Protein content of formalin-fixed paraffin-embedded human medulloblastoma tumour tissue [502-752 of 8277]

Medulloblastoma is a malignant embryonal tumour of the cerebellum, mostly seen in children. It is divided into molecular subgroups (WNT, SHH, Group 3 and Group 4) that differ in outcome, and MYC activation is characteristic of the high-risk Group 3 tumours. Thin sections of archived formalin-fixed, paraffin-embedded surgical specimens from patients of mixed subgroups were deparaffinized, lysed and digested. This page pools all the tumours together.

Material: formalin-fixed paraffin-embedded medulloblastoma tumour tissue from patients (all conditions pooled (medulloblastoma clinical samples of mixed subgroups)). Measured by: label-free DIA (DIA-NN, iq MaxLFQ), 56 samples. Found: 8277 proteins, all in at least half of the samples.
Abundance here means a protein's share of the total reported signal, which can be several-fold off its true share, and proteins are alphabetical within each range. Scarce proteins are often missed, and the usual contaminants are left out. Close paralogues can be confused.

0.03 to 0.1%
Gene name	Protein name
ACTN4	Alpha-actinin-4
ALDH6A1	Methylmalonate-semialdehyde/malonate-semialdehyde dehydrogenase [acylating], mitochondrial
API5	Apoptosis inhibitor 5
ATP1A1	Sodium/potassium-transporting ATPase subunit alpha-1
ATP2A2	Sarcoplasmic/endoplasmic reticulum calcium ATPase 2
ATP6V1E1	V-type proton ATPase subunit E 1
BSG	Basigin
CA4	Carbonic anhydrase 4
CAD	Multifunctional protein CAD
CCT5	T-complex protein 1 subunit epsilon
CMPK1	UMP-CMP kinase
CSE1L	Exportin-2
DCLK1	Serine/threonine-protein kinase DCLK1
DLST	Dihydrolipoyllysine-residue succinyltransferase component of 2-oxoglutarate dehydrogenase complex, mitochondrial
EIF2S1	Eukaryotic translation initiation factor 2 subunit 1
EIF3B	Eukaryotic translation initiation factor 3 subunit B
FKBP3	Peptidyl-prolyl cis-trans isomerase FKBP3
HPRT1	Hypoxanthine-guanine phosphoribosyltransferase
KIF5B	Kinesin-1 heavy chain
LASP1	LIM and SH3 domain protein 1
MAPK1	Mitogen-activated protein kinase 1
MIF	Macrophage migration inhibitory factor
MYG1	MYG1 exonuclease
NAP1L4	Nucleosome assembly protein 1-like 4
NIPSNAP2	Protein NipSnap homolog 2
NSFL1C	NSFL1 cofactor p47
PAICS	Bifunctional phosphoribosylaminoimidazole carboxylase/phosphoribosylaminoimidazole succinocarboxamide synthetase
PDHA1	Pyruvate dehydrogenase E1 component subunit alpha, somatic form, mitochondrial
PNP	Purine nucleoside phosphorylase
PRKAR2A	cAMP-dependent protein kinase type II-alpha regulatory subunit
PRPF19	Pre-mRNA-processing factor 19
PSMC2	26S proteasome regulatory subunit 7
PSMC5	26S proteasome regulatory subunit 8
PYGB	Glycogen phosphorylase, brain form
RBP1	Retinol-binding protein 1
RPL27A	Large ribosomal subunit protein uL15
RPL9	Large ribosomal subunit protein uL6
RPS11	Small ribosomal subunit protein uS17
RTRAF	RNA transcription, translation and transport factor protein
SART3	Spliceosome associated factor 3, U4/U6 recycling protein
SEPTIN2	Septin-2
SERPINH1	Serpin H1
SF3A1	Splicing factor 3A subunit 1
SNRPD1	Small nuclear ribonucleoprotein Sm D1
STOM	Stomatin
SYNCRIP	Heterogeneous nuclear ribonucleoprotein Q
TAGLN	Transgelin
TTR	Transthyretin
TXN	Thioredoxin
TXNDC17	Thioredoxin domain-containing protein 17
UBA2	SUMO-activating enzyme subunit 2
UGGT1	UDP-glucose:glycoprotein glucosyltransferase 1
VARS1	Valine--tRNA ligase
VDAC3	Non-selective voltage-gated ion channel VDAC3

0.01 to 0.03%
Symbol	Protein name
A1BG	Alpha-1B-glycoprotein
AARS1	Alanine--tRNA ligase, cytoplasmic
ACIN1	Apoptotic chromatin condensation inducer in the nucleus
ACO1	Cytoplasmic aconitate hydratase
ACTN1	Alpha-actinin-1
ACTR2	Actin-related protein 2
ADAR	Double-stranded RNA-specific adenosine deaminase
ADD1	Alpha-adducin
ADH5	Alcohol dehydrogenase class-3
ANXA1	Annexin A1
AP2A2	AP-2 complex subunit alpha-2
AP2M1	AP-2 complex subunit mu
APEH	Acylamino-acid-releasing enzyme
APMAP	Adipocyte plasma membrane-associated protein
APOE	Apolipoprotein E
APRT	Adenine phosphoribosyltransferase
ARPC1A	Actin-related protein 2/3 complex subunit 1A
ARPC2	Actin-related protein 2/3 complex subunit 2
ARPC5	Actin-related protein 2/3 complex subunit 5
ASS1	Argininosuccinate synthase
ATP6V0A1	V-type proton ATPase 116 kDa subunit a 1
BPGM	Bisphosphoglycerate mutase
C4A/C4B	Complement C4-A
CARHSP1	Calcium-regulated heat-stable protein 1
CDC5L	Cell division cycle 5-like protein
CEP170	Centrosomal protein of 170 kDa
CHCHD2P9/CHCHD2	Putative coiled-coil-helix-coiled-coil-helix domain-containing protein CHCHD2P9, mitochondrial
CHMP1B	Charged multivesicular body protein 1b
CKMT1A	Creatine kinase U-type, mitochondrial
COL14A1	Collagen alpha-1(XIV) chain
COL3A1	Collagen alpha-1(III) chain
COPB2	Coatomer subunit beta'
CORO1A	Coronin-1A
CORO1B	Coronin-1B
COX5B	Cytochrome c oxidase subunit 5B, mitochondrial
CPNE3	Copine-3
CPSF7	Cleavage and polyadenylation specificity factor subunit 7
CRK	Adapter molecule crk
CRKL	Crk-like protein
CRYZ	Quinone oxidoreductase
CSNK2A1	Casein kinase II subunit alpha
CSTB	Cystatin-B
CTNNB1	Catenin beta-1
DACH1	Dachshund homolog 1
DCTN1	Dynactin subunit 1
DCTN3	Dynactin subunit 3
DDX23	Probable ATP-dependent RNA helicase DDX23
DDX6	Probable ATP-dependent RNA helicase DDX6
DECR1	2,4-dienoyl-CoA reductase [(3E)-enoyl-CoA-producing], mitochondrial
DKC1	H/ACA ribonucleoprotein complex subunit DKC1
DLAT	Dihydrolipoyllysine-residue acetyltransferase component of pyruvate dehydrogenase complex, mitochondrial
DLD	Dihydrolipoyl dehydrogenase, mitochondrial
DNM1L	Dynamin-1-like protein
EFTUD2	116 kDa U5 small nuclear ribonucleoprotein component
EIF4A1	Eukaryotic initiation factor 4A-I
EIF4G2	Eukaryotic translation initiation factor 4 gamma 2
EPB41L3	Band 4.1-like protein 3
ERH	Enhancer of rudimentary homolog
ETF1	Eukaryotic peptide chain release factor subunit 1
FABP5	Fatty acid-binding protein 5
FBLN1	Fibulin-1
FTL	Ferritin light chain
GC	Vitamin D-binding protein
GET3	ATPase GET3
GGH	Gamma-glutamyl hydrolase
GLUL	Glutamine synthetase
GMFB	Glia maturation factor beta
GNA13	Guanine nucleotide-binding protein subunit alpha-13
GNAI3	Guanine nucleotide-binding protein G(i) subunit alpha-3
GNB1	Guanine nucleotide-binding protein G(I)/G(S)/G(T) subunit beta-1
GNL1	Guanine nucleotide-binding protein-like 1
GOT1	Aspartate aminotransferase, cytoplasmic
GPHN	Gephyrin
GPS1	COP9 signalosome complex subunit 1
GRHPR	Glyoxylate reductase/hydroxypyruvate reductase
GSR	Glutathione reductase, mitochondrial
GSS	Glutathione synthetase
GSTO1	Glutathione S-transferase omega-1
HADH	Hydroxyacyl-coenzyme A dehydrogenase, mitochondrial
HADHA	Trifunctional enzyme subunit alpha, mitochondrial
HBG1/HBG2	Hemoglobin subunit gamma-1
HBG2	Hemoglobin subunit gamma-2
HPX	Hemopexin
HSD17B4	Peroxisomal multifunctional enzyme type 2
HSPA4	Heat shock 70 kDa protein 4
IARS1	Isoleucine--tRNA ligase, cytoplasmic
IGKV3D-11/IGKV3-11	Immunoglobulin kappa variable 3D-11
IGSF21	Immunoglobulin superfamily member 21
INA	Alpha-internexin
IPO5	Importin-5
ISYNA1	Inositol-3-phosphate synthase 1
KLC1	Kinesin light chain 1
L1CAM	Neural cell adhesion molecule L1
LAMC1	Laminin subunit gamma-1
LAP3	Cytosol aminopeptidase
LGALS1	Galectin-1
LMAN2	Vesicular integral-membrane protein VIP36
LTA4H	Leukotriene A-4 hydrolase
LTF	Lactotransferrin
MACF1	Microtubule-actin cross-linking factor 1, isoforms 1/2/3/4/5
MAT2A	S-adenosylmethionine synthase isoform type-2
MCM2	DNA replication licensing factor MCM2
MCM3	DNA replication licensing factor MCM3
ME2	NAD-dependent malic enzyme, mitochondrial
MSH6	DNA mismatch repair protein Msh6
MSN	Moesin
MTPN	Myotrophin
MYO1B	Unconventional myosin-Ib
NAGK	N-acetyl-D-glucosamine kinase
NAMPT	Nicotinamide phosphoribosyltransferase
NAXE	NAD(P)H-hydrate epimerase
NDUFA13	NADH dehydrogenase [ubiquinone] 1 alpha subcomplex subunit 13
NDUFS3	NADH dehydrogenase [ubiquinone] iron-sulfur protein 3, mitochondrial
NFIB	Nuclear factor 1 B-type
NID2	Nidogen-2
NNT	NAD(P) transhydrogenase, mitochondrial
NOP58	Nucleolar protein 58
NRCAM	Neuronal cell adhesion molecule
OGDH	2-oxoglutarate dehydrogenase complex component E1
ORM1	Alpha-1-acid glycoprotein 1
PAFAH1B1	Platelet-activating factor acetylhydrolase IB subunit beta
PCYOX1	Prenylcysteine oxidase 1
PDCD6IP	Programmed cell death 6-interacting protein
PFDN2	Prefoldin subunit 2
PGM1	Phosphoglucomutase-1
POR	NADPH--cytochrome P450 reductase
PPM1G	Protein phosphatase 1G
PRMT1	Protein arginine N-methyltransferase 1
PRMT5	Protein arginine N-methyltransferase 5
PSMA3	Proteasome subunit alpha type-3
PSMB2	Proteasome subunit beta type-2
PSMB4	Proteasome subunit beta type-4
PSMC4	26S proteasome regulatory subunit 6B
PSMD11	26S proteasome non-ATPase regulatory subunit 11
PSMD2	26S proteasome non-ATPase regulatory subunit 2
PUF60	Poly(U)-binding-splicing factor PUF60
PURA	Transcriptional activator protein Pur-alpha
RAB14	Ras-related protein Rab-14
RAB18	Ras-related protein Rab-18
RANBP1	Ran-specific GTPase-activating protein
RARS1	Arginine--tRNA ligase, cytoplasmic
RBM12	RNA-binding protein 12
RBM25	RNA-binding protein 25
RCC1	Regulator of chromosome condensation
RHOC/RHOA	Rho-related GTP-binding protein RhoC
RPL10	Large ribosomal subunit protein uL16
RPL13A	Large ribosomal subunit protein uL13
RPL21	Large ribosomal subunit protein eL21
RPLP2	Large ribosomal subunit protein P2
RPS28	Small ribosomal subunit protein eS28
RPS6	Small ribosomal subunit protein eS6
SARS1	Serine--tRNA ligase, cytoplasmic
SEC22B	Vesicle-trafficking protein SEC22b
SEC24C	Protein transport protein Sec24C
SEC31A	Protein transport protein Sec31A
SERPINB6	Serpin B6
SERPINC1	Antithrombin-III
SERPING1	Plasma protease C1 inhibitor
SF3B2	Splicing factor 3B subunit 2
SLC25A5	ADP/ATP translocase 2
SMC1A	Structural maintenance of chromosomes protein 1A
SMC3	Structural maintenance of chromosomes protein 3
SMU1	WD40 repeat-containing protein SMU1
SRM	Spermidine synthase
SRP9	Signal recognition particle 9 kDa protein
SRRT	Serrate RNA effector molecule homolog
SRSF11	Serine/arginine-rich splicing factor 11
SRSF2	Serine/arginine-rich splicing factor 2
SSRP1	FACT complex subunit SSRP1
STT3A	Dolichyl-diphosphooligosaccharide--protein glycosyltransferase subunit STT3A
SUB1	Activated RNA polymerase II transcriptional coactivator p15
SUGP2	SURP and G-patch domain-containing protein 2
TAGLN3	Transgelin-3
TARDBP	TAR DNA-binding protein 43
TBCA	Tubulin-specific chaperone A
TCERG1	Transcription elongation regulator 1
THBS1	Thrombospondin-1
THYN1	Thymocyte nuclear protein 1
TMEM43	Transmembrane protein 43
TNC	Tenascin
TNPO1	Transportin-1
TOP1	DNA topoisomerase 1
TPM4	Tropomyosin alpha-4 chain
TPP1	Tripeptidyl-peptidase 1
TRAP1	Heat shock protein 75 kDa, mitochondrial
TUBB1	Tubulin beta-1 chain
TXNDC5	Thioredoxin domain-containing protein 5
UBE2I	SUMO-conjugating enzyme UBC9
UBE2V1/UBE2V2	Ubiquitin-conjugating enzyme E2 variant 1
UBE2V2	Ubiquitin-conjugating enzyme E2 variant 2
UBTF	Nucleolar transcription factor 1
UFD1	Ubiquitin recognition factor in ER-associated degradation protein 1
USP7	Ubiquitin carboxyl-terminal hydrolase 7
WDR77	Methylosome protein WDR77
XRCC1	DNA repair protein XRCC1
YBX1	Y-box-binding protein 1
ZYX	Zyxin